# Mus musculus Fnbp1l – Formin-binding protein 1-like

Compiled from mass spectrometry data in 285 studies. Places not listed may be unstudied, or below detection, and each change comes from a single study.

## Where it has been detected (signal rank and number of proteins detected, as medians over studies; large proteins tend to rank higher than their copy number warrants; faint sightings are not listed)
• glomeruli; rank 440 of 9700 (1 study)
• kidney glomerulus; rank 820 of 8800 (1 study)
• embryo head; rank 900 of 7400 (1 study)
• podocytes; rank 800 of 5500 (2 studies, 500 to 1100)
• neocortex; rank 930 of 5100 (1 study)
• embryonic cerebral cortex; rank 1100 of 6200 (2 studies)
• glomerulus; rank 1000 of 4200 (5 studies, 630 to 1700)
• cortical neurons (Mus musculus with West Nile virus); rank 1200 of 4800 (1 study)
• lung; rank 1500 of 6300 (15 studies, middle half 1100 to 1900)
• muscle stem cells; rank 1500 of 5900 (2 studies, 340 to 2700)
• spermatogonia; rank 1600 of 5900 (2 studies, 1500 to 1700)
• cortical neurons; rank 1600 of 5800 (6 studies, 1000 to 2500)
• forebrain; rank 1800 of 7600 (1 study)
• lung fibroblasts; rank 1800 of 7100 (1 study)
• neural stem cells; rank 1700 of 6200 (2 studies, 1300 to 2200)
• osteoclasts; rank 1300 of 3400 (1 study)
• small cell lung cancer cells; rank 1700 of 5700 (1 study)
• thalamus; rank 2200 of 8800 (1 study)
• cerebral cortex; rank 1800 of 5600 (12 studies, middle half 1600 to 2600)
• striatum; rank 1800 of 5700 (7 studies, 1500 to 3400)
• iKras PDAC cells; rank 1800 of 5100 (1 study)
• RAW264.7 cells (Mus musculus with Streptococcus suis); rank 1300 of 2800 (1 study)
• visceral adipose tissue; rank 2400 of 8700 (1 study)
• intestine; rank 2200 of 7600 (3 studies, 2000 to 3000)
• late 2-cell embryo; rank 1800 of 5200 (2 studies, 1800 to 1900)
• mammary tumor cells; rank 1300 of 2700 (1 study)
• hepatocytes; rank 2000 of 5800 (2 studies, 1200 to 2700)
• dorsal root ganglion; rank 2500 of 8800 (2 studies, 2400 to 2500)
• primary neurons; rank 2500 of 9200 (1 study)
• inhibitory forebrain neurons; rank 1600 of 3800 (1 study)
• glomerular endothelial cells; rank 1700 of 4000 (1 study)
• subcutaneous adipose tissue; rank 2500 of 8700 (1 study)
• late 1-cell embryo; rank 2000 of 5200 (2 studies, 1700 to 2200)
• KPK cells; rank 1700 of 3700 (1 study)
• brain endothelial cells; rank 1800 of 4300 (5 studies, 1400 to 3300)
• microglia; rank 2200 of 6000 (3 studies, 610 to 3100)
• lung tumor; rank 2100 of 5500 (1 study)
• spermatocytes; rank 2400 of 7000 (1 study)
• mesangial cells; rank 1700 of 3500 (1 study)
• prefrontal cortex; rank 2100 of 5600 (4 studies, 1100 to 2400)
• MH22a cells; rank 2300 of 6300 (1 study)
• pancreas; rank 2500 of 7400 (2 studies, 2000 to 3000)
• colon epithelial cells; rank 2200 of 5800 (4 studies, 1500 to 2600)
• NSC-34 cells; rank 2300 of 6300 (1 study)
• brown adipose tissue; rank 2300 of 6000 (4 studies, 1000 to 3800)
• Neuro-2a cells; rank 2600 of 7200 (2 studies, 2500 to 2600)
• large intestine; rank 2600 of 7300 (1 study)
• fibroblasts; rank 2400 of 6400 (2 studies, 1700 to 3100)
• liver sinusoidal endothelial cells; rank 2500 of 6500 (1 study)
• MII oocytes; rank 2200 of 5200 (2 studies, 2100 to 2400)
• alveolar macrophages; rank 2000 of 4000 (1 study)
• preosteoclasts; rank 2300 of 5600 (1 study)
• RAW264.7 cells; rank 2300 of 5500 (2 studies, 2000 to 2700)
• full-grown oocytes; rank 2100 of 4200 (1 study)
• midbrain; rank 2300 of 5100 (1 study)
• pluripotent stem cells; rank 2700 of 7000 (1 study)
• cultured hippocampal neurons; rank 2200 of 4400 (1 study)
• brain; rank 2600 of 6000 (26 studies, middle half 1800 to 3400)
• NIH-3T3 cells; rank 2400 of 5300 (6 studies, 1400 to 2800)
• retinal progenitor cells; rank 2300 of 4700 (1 study)
• cortical cultures (Mus musculus with Human alphaherpesvirus 1); rank 2200 of 4100 (1 study)
• somites; rank 3000 of 7500 (1 study)
• mini-oocytes; rank 2700 of 6000 (1 study)
• reprogrammed hepatocytes; rank 2100 of 3800 (1 study)
• bone marrow-derived macrophages; rank 2700 of 6300 (5 studies, 2600 to 3000)
• tenocytes; rank 2700 of 6200 (1 study)
• small intestine; rank 2700 of 6000 (2 studies, 2200 to 3300)
• liver endothelial cells; rank 2200 of 4100 (1 study)
• posterior presomitic mesoderm; rank 3000 of 7400 (1 study)
• B16-F10 cells; rank 3100 of 7400 (1 study)
• head; rank 2700 of 5800 (1 study)
• KP-1 cells; rank 2100 of 3600 (1 study)
• oocytes; rank 2100 of 3600 (2 studies, 1800 to 2400)
• pancreatic cancer cells; rank 3000 of 7100 (1 study)
• gonadal adipose tissue; rank 2900 of 6400 (1 study)
• anterior presomitic mesoderm; rank 3200 of 7500 (1 study)
• immortalized bone marrow-derived macrophages; rank 2400 of 4300 (2 studies, 1600 to 3200)
• hippocampus; rank 3000 of 6600 (11 studies, middle half 2400 to 3400)
• AML12 cells; rank 2800 of 5800 (2 studies, 1700 to 3900)
• mIMCD-3 cells; rank 2600 of 5100 (2 studies, 2400 to 2800)
• heart; rank 2700 of 5200 (8 studies, middle half 1900 to 3300)
• kidney tubules; rank 2900 of 6100 (2 studies, 2800 to 3000)
• C2C12 cells; rank 2900 of 6100 (2 studies, 2700 to 3100)
• Hepa 1-6 cells; rank 3000 of 6100 (2 studies, 2500 to 3500)
• gastric epithelial cells; rank 2500 of 4400 (1 study)
• primary myoblasts; rank 3000 of 6000 (1 study)
• kidney; rank 3200 of 6700 (11 studies, middle half 2500 to 3300)
• cortical cultures; rank 2600 of 4200 (1 study)
• submandibular gland; rank 2400 of 3600 (1 study)
• testis; rank 3800 of 8900 (2 studies, 3500 to 4000)
• embryonic fibroblasts; rank 3300 of 6900 (12 studies, middle half 3000 to 3900)
• pancreatic cancer organoids; rank 2900 of 5100 (1 study)
• heart left ventricle; rank 2900 of 5100 (1 study)
• neural progenitor cells; rank 2800 of 4600 (2 studies, 1600 to 3900)
• cerebellum; rank 3200 of 6300 (2 studies, 2500 to 3900)
• E0771 cells; rank 3200 of 6000 (1 study)
• intestinal crypts; rank 2600 of 4100 (1 study)
• sublingual gland; rank 2600 of 3900 (1 study)
• embryo; rank 3100 of 5400 (2 studies)
• LM3 cells; rank 3200 of 5800 (1 study)
• spinal cord stem cell cultures; rank 3000 of 4900 (1 study)
• stomach; rank 3800 of 7700 (3 studies, 2500 to 4400)
• retina; rank 3400 of 6100 (1 study)
• cortical astrocytes; rank 3500 of 6500 (1 study)
• cortex; rank 2800 of 4200 (1 study)
• liver; rank 3600 of 6800 (20 studies, middle half 3300 to 4800)
• embryonic stem cells; rank 3200 of 5500 (18 studies, middle half 2800 to 3300)
• cardiac outflow tract; rank 3500 of 6200 (1 study)
• LLC cells; rank 3200 of 5500 (1 study)
• cortico-hippocampal neurons; rank 2800 of 4000 (1 study)
• Paneth cells; rank 3000 of 4600 (1 study)
• Paneth cells (Mus musculus with Salmonella enterica); rank 3000 of 4600 (1 study)
• calvarial osteoblasts; rank 3100 of 4800 (1 study)
• hepatoma cells; rank 4100 of 8600 (1 study)
• CGR8 cells; rank 3400 of 6000 (1 study)
• gonadal white adipocytes; rank 3900 of 7600 (1 study)
• thymus; rank 4100 of 8000 (1 study)
• epididymal white adipose tissue; rank 3600 of 6200 (3 studies, 3300 to 4600)
• nucleus accumbens; rank 3400 of 5400 (1 study)
• gastruloids; rank 3500 of 5500 (1 study)
• diaphragm; rank 3700 of 6100 (1 study)
• immortalized macrophages; rank 3300 of 4900 (1 study)
• hypothalamus; rank 3800 of 6300 (5 studies, 2200 to 4100)
• subcutaneous white adipose tissue; rank 4100 of 7100 (2 studies, 3000 to 5200)
• hippocampal neurons; rank 4200 of 7300 (2 studies)
• lung adenocarcinoma cells; rank 3700 of 5500 (1 study)
• distal colon; rank 3900 of 6000 (1 study)
• N9 microglia; rank 4000 of 6300 (1 study)
• ileum; rank 4000 of 6100 (1 study)
• cardiomyocytes; rank 3800 of 5500 (1 study)
• ML-1 cells; rank 4300 of 7000 (1 study)
• ovary; rank 4400 of 6900 (2 studies, 4100 to 4600)
• adipose tissue; rank 4200 of 6500 (1 study)
• bone marrow; rank 4600 of 7600 (2 studies, 4100 to 5100)
• proximal colon; rank 4100 of 5900 (1 study)
• colon; rank 5300 of 9400 (2 studies, 5200 to 5300)
• spleen; rank 4800 of 7600 (2 studies, 3800 to 5800)
• IMG microglial cells; rank 4800 of 7700 (2 studies, 4100 to 5500)

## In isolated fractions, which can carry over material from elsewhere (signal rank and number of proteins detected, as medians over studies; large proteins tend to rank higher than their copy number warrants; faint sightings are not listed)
• embryonic stem cells, nucleus; rank 810 of 3100 (1 study)
• brain microvessels, microvascular fragments; rank 1600 of 9100 (1 study)
• cerebral cortex, synaptoneurosomes; rank 1600 of 8600 (1 study)
• heart left ventricle, soluble fraction; rank 1500 of 5500 (1 study)
• lung, nuclear extract; rank 1900 of 7400 (1 study)

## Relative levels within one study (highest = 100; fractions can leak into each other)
• podocytes 100, glomerular endothelial cells 16, mesangial cells 15
• late 1-cell embryo 100, 4-cell embryo 97, late 2-cell embryo 94, MII oocytes 77, down to blastocyst 41
• cerebral cortex 100, hippocampus 54, cerebellum 44
• brain 100, kidney 85, liver 45
• lung 100, heart 80, brain 76, kidney 76, down to spleen 28
• dorsal spinal cord 100, dorsal root ganglion 36
• frontal cortex 100, striatum 93, tectum 67, olfactory bulb 66, down to cerebellum 27

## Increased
• cultured primary cortical neurons from mouse embryos (DIV7); glutamate (240 min) vs untreated: 1.6-fold (n=3)
• immortalized mouse embryonic fibroblasts; Clpp knockout plus Lonp1 knockdown vs control: quantified only in CLPP KO + LONP1 KD (n=3)
• immortalized mouse embryonic fibroblasts; Lonp1 siRNA knockdown vs non-targeting siRNA, both in Clpp knockout cells: quantified only in CLPP KO + LONP1 KD (n=3)
• mouse E14Tg2a embryonic stem cells; CHIR99021 only (PD0325901 withdrawn) for 1 day vs 2iL: 1.8-fold (n=3)
• whole lenses of postnatal day 30 C57BL/6J mice vs whole lenses of postnatal day 1 C57BL/6J mice; postnatal day 30 vs postnatal day 1, wild type: 2-fold (n=3)
• mouse macrophages in culture; Neisseria OMVs (50 µg/mL, 24 h) vs PBS: 2.8-fold (n=3)
• macrophages differentiated in culture from mouse Hoxb8 progenitors with M-CSF; LPS (100 ng/ml, 24 h) vs untrained: 1.6-fold (n=4)
• allograft tumors of mouse melanoma cells grown in C57BL/6 mice; Ndufs4 knockout vs non-targeting control: 1.3-fold (n=4)
• MutuDC dendritic cell line from mouse; CpG vs mock: 6.2-fold (n=3)
• polysome fraction from neocortex of CD-1 mice; E17 vs E15.5: 2.5-fold (n=3)
• preosteoclasts derived from mouse bone marrow cells cultured with M-CSF; RANKL vs no RANKL, both with M-CSF and arginine: 1.7-fold (n=4)
• spleen of C57BL/6J mice; 8 weeks vs 4 weeks of age: 4.4-fold (n=10)

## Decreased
• secreted proteins in concentrated culture supernatant of mouse 9091 pancreatic cancer cells; trametinib plus nintedanib (3 days) vs untreated: 2.1-fold (n=3)
• brain of C57BL/6J mice; 4 weeks vs 1 week of age: 2.2-fold (n=9)
• C2C12 mouse myoblast cells; Zbed6 knockout vs wild type: 1.5-fold
• EpCAM+ colonic epithelial cells sorted from distal colon of C57BL/6 mice; wild-type C. rodentium-attached cells (6 dpi) vs uninfected: 1.4-fold (n=3)
• EpCAM+ colonic epithelial cells sorted from distal colon of C57BL/6 mice; CRM12 C. rodentium-attached cells (6 dpi) vs uninfected: 1.6-fold (n=3)
• mouse embryonic fibroblasts and early iPSC colonies during reprogramming with Yamanaka factors; CYLD-deficient vs wild-type, day 3 of reprogramming: quantified only in WT day 3 (n=3)
• mouse E14Tg2a embryonic stem cells; 2iL to serum/LIF for 1 day vs 2iL: 1.5-fold (n=3)
• mouse E14Tg2a embryonic stem cells; 2iL to serum/LIF for 3 days vs 2iL: 1.6-fold (n=3)
• mouse E14Tg2a embryonic stem cells; 2iL to serum/LIF for 7 days vs 2iL: 1.5-fold (n=3)
• J774.2 mouse macrophage cells; Mycobacterium tuberculosis infection (MOI 5, 24 h) vs uninfected: 1.9-fold (n=3)
• isolated glomeruli of mice; anti-THSD7A IgG vs control IgG, in wild-type mice: 1.5-fold (n=7)
• Lin-negative leukemia stem cells sorted from spleens of leukemic mice; Slc6a6 (TauT) knockout vs wild type: 2.9-fold (n=5)
• oocyte-like cells (mini-oocytes) induced in culture from mouse embryonic stem cells vs fully grown oocytes collected from ovaries of mice; 8F mini-oocytes (day 21) vs in vivo fully grown oocytes: 1.6-fold (n=3)
• primary hepatocytes isolated from liver of adult male C57BL/6NTac mice and 2D-cultured vs liver of adult male C57BL/6NTac mice; 24 h 2D culture of primary hepatocytes vs whole liver: 2-fold (n=8)
• sorted male germ cells from mouse testis; zygotene vs leptotene spermatocytes: 4.8-fold (n=3)
• spleen of C57BL/6J mice; 4 weeks vs 1 week of age: 2.7-fold (n=10)

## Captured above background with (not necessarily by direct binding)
• streptavidin pull-downs of biotinylated proteins from mouse cortical neurons; PSD95 turboID vs cytosolic turboID: 3.9-fold (n=2)
• biotinylated proteins captured from hippocampal CA1 pyramidal neurons of mice; PSD95 intrabody-TurboID vs control TurboID, wild-type mice, 1 month: 6.8-fold (n=4)
• biotinylated proteins captured from hippocampal CA1 pyramidal neurons of mice; PSD95 intrabody-TurboID vs control TurboID, AppNL-G-F mice, 1 month: 5.2-fold (n=4)
• biotinylated proteins captured from hippocampal CA1 pyramidal neurons of mice; PSD95 intrabody-TurboID vs control TurboID, wild-type mice, 6 months: 5.9-fold (n=4)
• biotinylated proteins captured from hippocampal CA1 pyramidal neurons of mice; PSD95 intrabody-TurboID vs control TurboID, AppNL-G-F mice, 6 months: 6.1-fold (n=4); this study has 4 more such comparisons
• anti-PROX1 and control IgG chromatin pull-downs from crosslinked nuclear extracts of liver of adult C57BL/6N mice; PROX1 pull-down vs control IgG: quantified only in PROX1 (n=4)
• streptavidin pull-downs from plantar paw skin of adult mice fed biotin water; Advillin-Cre TurboID vs Cre-negative control, both given biotin water: quantified only in TurboID peripheral terminals (n=9)
• streptavidin pull-downs from somatosensory cortex of Tlx3-Cre mice (layer 5 IT neurons); PSD-targeted TurboID vs no TurboID: quantified only in Tlx3 PSD (n=2)
• streptavidin pull-downs from somatosensory cortex of Tlx3-Cre mice (layer 5 IT neurons); PSD-targeted TurboID vs cytoplasmic TurboID: 4.1-fold (n=3)
• streptavidin pull-downs from somatosensory cortex of Sim1-Cre mice (layer 5 PT neurons); PSD-targeted TurboID vs no TurboID: quantified only in Sim1 PSD (n=2)
• streptavidin pull-downs from somatosensory cortex of Sim1-Cre mice (layer 5 PT neurons); PSD-targeted TurboID vs cytoplasmic TurboID: 3.6-fold (n=3)

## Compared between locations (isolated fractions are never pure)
• Mus musculus; brain capillary fraction vs whole brain lysate: 1.9-fold higher (n=4)
• Mus musculus; isolated brain endothelial cells vs full brain tissue: 5.1-fold higher (n=4)
• Mus musculus; cerebellum vs frontal cortex: 3.7-fold lower (n=8)
• Mus musculus; dorsal spinal cord vs dorsal root ganglia: 2.8-fold higher (n=6)
• Mus musculus; hippocampus vs cerebral cortex: 2.7-fold lower (n=16)
• Mus musculus nuclear extract; kidney vs liver, ZT4: 4.8-fold higher (n=3)
• Mus musculus nuclear extract; kidney vs liver, ZT7: 2.5-fold higher (n=3)
• Mus musculus; liver vs brain: 2.2-fold lower (n=2)
• Mus musculus nuclear extract; lung vs liver, ZT7: 4.2-fold higher (n=3)
• Mus musculus nuclear extract; lung vs liver, ZT10: 8.3-fold higher (n=3)
• mouse neural stem cells; nucleus vs cytosol: 1.5-fold lower (n=4)
• Mus musculus; podocytes vs endothelial cells: 6.1-fold higher (n=5)

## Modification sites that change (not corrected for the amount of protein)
• S295 phosphorylation (Q8K012): mouse 3T3-L1 adipocytes differentiated in culture; insulin (100 nM, 10 min) vs no insulin, in dexamethasone-treated cells: 1.8-fold lower (n=4)
• S295 phosphorylation (Q8K012): mouse 3T3-L1 adipocytes differentiated in culture; TNF vs untreated, both insulin-stimulated: 2.6-fold higher (n=4)
• S295 phosphorylation (Q8K012): mouse 3T3-L1 adipocytes differentiated in culture; dexamethasone vs untreated, both unstimulated: 1.7-fold higher (n=4)
• S295 phosphorylation (Q8K012): mouse 3T3-L1 adipocytes differentiated in culture; TNF vs untreated, both unstimulated: 2.5-fold higher (n=4)
• S295 phosphorylation (Q8K012): quiescent primary lung fibroblasts from mice, grown to confluence in culture; 32 °C vs 37 °C, both in 350 mOsm/l medium: 1.4-fold lower (n=2)
• S300 phosphorylation (Q8K012): mouse 3T3-L1 adipocytes differentiated in culture; TNF vs untreated, both insulin-stimulated: 2.2-fold higher (n=4)
• S488 phosphorylation (Q8K012): immortalised PER2::LUC mouse embryonic fibroblasts; 9 µM SP600125 (24 h) vs vehicle: 7.4-fold lower (n=4)
• S488 phosphorylation (Q8K012): mouse NMuMG mammary epithelial cells stably expressing the indicated construct; Fgfr2 lacking exon 18 vs full-length Fgfr2: 1.6-fold lower (n=4)
• S488 phosphorylation (Q8K012): mouse NMuMG mammary epithelial cells stably expressing the indicated construct; Fgfr2 lacking exon 18 fused to Bicc1 vs full-length Fgfr2 fused to Bicc1: 2-fold lower (n=3)
• S501 phosphorylation (Q8K012): mouse 3T3-L1 adipocytes differentiated in culture; chronic insulin vs untreated, both insulin-stimulated: 2-fold higher (n=4)
• S501 phosphorylation (Q8K012): mouse 3T3-L1 adipocytes differentiated in culture; TNF vs untreated, both insulin-stimulated: 2.7-fold higher (n=4)
• S501 phosphorylation (Q8K012): mouse 3T3-L1 adipocytes differentiated in culture; TNF vs untreated, both unstimulated: 2.2-fold higher (n=4)
• S501 phosphorylation (Q8K012): mouse NIH3T3 cell clones stably expressing human Erk1; day 3 vs day 1 after plating, Erk1 R84H: 7.4-fold higher (n=3)
• S501 phosphorylation (Q8K012): mouse NMuMG mammary epithelial cells stably expressing the indicated construct; Fgfr2 lacking exon 18 vs full-length Fgfr2: 1.5-fold lower (n=4)
• S501 phosphorylation (Q8K012): mouse NMuMG mammary epithelial cells stably expressing the indicated construct; Fgfr2 lacking exon 18 fused to Bicc1 vs full-length Fgfr2 fused to Bicc1: 1.7-fold lower (n=3)
• T496 phosphorylation (Q8K012): mouse 3T3-L1 adipocytes differentiated in culture; insulin (100 nM, 10 min) vs no insulin, in antimycin A-treated cells: 1.7-fold higher (n=4)
• T496 phosphorylation (Q8K012): mouse 3T3-L1 adipocytes differentiated in culture; TNF vs untreated, both unstimulated: 3.2-fold higher (n=4)
• Y588 phosphotyrosine (Q8K012): mouse NMuMG mammary epithelial cells stably expressing the indicated construct; Fgfr2 lacking exon 18 vs full-length Fgfr2: 3.8-fold higher (n=3)